**ZFP91-CNTF – E3 ubiquitin-protein ligase ZFP91, Homo sapiens [A0A0A6YYC7]**

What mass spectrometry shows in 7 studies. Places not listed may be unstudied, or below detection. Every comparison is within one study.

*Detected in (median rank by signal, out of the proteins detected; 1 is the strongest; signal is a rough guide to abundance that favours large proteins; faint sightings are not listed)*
- AML cells [no. 3000 of 5700 (1 study)]
- osteosarcoma cells [no. 3700 of 7100 (1 study)]
- giant cell tumor of bone cells [no. 3900 of 7000 (1 study)]
- bone marrow mesenchymal stem cells [no. 4100 of 7100 (1 study)]
- osteoblasts [no. 4700 of 7100 (1 study)]

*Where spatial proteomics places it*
- nucleus [SGBS preadipocytes]

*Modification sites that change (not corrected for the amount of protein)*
- S101 phosphorylation (A0A0A6YYC7): human pluripotent stem cells differentiating into cerebral organoids; 4 days vs 0 min of differentiation: 2x higher (n=4)
- S101 phosphorylation (A0A0A6YYC7): human pluripotent stem cells differentiating into cerebral organoids; 8 days vs 0 min of differentiation: 3x higher (n=4)
- S103 phosphorylation (A0A0A6YYC7): human pluripotent stem cells differentiating into cerebral organoids; 4 days vs 0 min of differentiation: 1.8x higher (n=4)
- S103 phosphorylation (A0A0A6YYC7): human pluripotent stem cells differentiating into cerebral organoids; 8 days vs 0 min of differentiation: 2.7x higher (n=4)
- S154 and/or S155 and/or T157 phosphorylation (A0A0A6YYC7): human RPE-1 retinal pigment epithelial cells; DYRK1A(WT)-SFB overexpression vs parental: 2.1x higher (n=4)
- S154 and/or S155 and/or T157 phosphorylation (A0A0A6YYC7): human RPE-1 retinal pigment epithelial cells; kinase-dead DYRK1A(K188R)-SFB vs wild-type DYRK1A-SFB overexpression: 2.2x lower (n=4)
- S82 phosphorylation (A0A0A6YYC7): human skin-derived mast cells cultured from skin; SCF (30 min) vs untreated: 6.1x higher (n=3)
- S82 phosphorylation (A0A0A6YYC7): human skin-derived mast cells cultured from foreskin tissue; SCF (30 min) vs untreated: 6.1x higher (n=3)
- S83 phosphorylation (A0A0A6YYC7): human HCT116 cells; Salmonella infection (30 min) vs uninfected: 2.4x lower (n=3)
- S83 phosphorylation (A0A0A6YYC7): human pluripotent stem cells differentiating into cerebral organoids; 4 days vs 0 min of differentiation: 1.6x higher (n=4)
- S83 phosphorylation (A0A0A6YYC7): human pluripotent stem cells differentiating into cerebral organoids; 8 days vs 0 min of differentiation: 2.1x higher (n=4)